**LOC551435 Protein disulfide-isomerase, Apis mellifera**

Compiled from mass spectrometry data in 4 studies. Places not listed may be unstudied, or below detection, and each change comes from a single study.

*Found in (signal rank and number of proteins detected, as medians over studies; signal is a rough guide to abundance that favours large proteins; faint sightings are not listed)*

• sperm [#89 of 3400 (1 study)]
• venom [#28 of 260 (2 studies, 22 to 34)]
• whole body [#130 of 1700 (1 study)]